# CELE_Y73E7A.1 Coiled-coil domain-containing protein, Caenorhabditis elegans

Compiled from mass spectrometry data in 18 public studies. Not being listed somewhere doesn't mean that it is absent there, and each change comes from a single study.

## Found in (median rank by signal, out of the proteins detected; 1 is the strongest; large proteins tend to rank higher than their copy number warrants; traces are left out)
- adult worm; #480 of 2100 (1 study)
- whole body; #1200 of 5100 (5 studies, 910 to 1700)
- whole animal; #1200 of 5000 (3 studies, 1000 to 1200)
- whole organism; #1200 of 4100 (6 studies, 1100 to 2200)
- gonad; #1000 of 2500 (1 study)
- young adult; #1500 of 5200 (2 studies, 940 to 2100)
- intestine; #1200 of 1800 (1 study)

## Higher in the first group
- day 5 vs day 1 of adulthood, wild type [whole adult C. elegans worms]: 1.7x (n=4)
- cisplatin (300 ug/ml, 6 h) vs untreated [1-day-old adult Caenorhabditis elegans wild-type worms]: 1.5x (n=4)

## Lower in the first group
- rpn-6 RNAi vs empty vector RNAi [whole day 5 adult Caenorhabditis elegans worms]: 1.6x (n=3)

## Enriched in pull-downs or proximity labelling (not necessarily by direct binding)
- UV-crosslinked vs non-crosslinked oligo(dT) capture, vhl-1(ok161) mutant [oligo(dT) pull-downs from young adult vhl-1(ok161) mutant Caenorhabditis elegans worms]: 10x (n=2)

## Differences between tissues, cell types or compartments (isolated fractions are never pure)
- gonad vs intestine, single-worm tissue [Caenorhabditis elegans]: 4x higher (n=6)
- gonad vs intestine, tissue pooled from five worms [Caenorhabditis elegans]: 3.8x higher (n=4)
- gonad vs intestine [Caenorhabditis elegans]: 5.5x higher (n=3)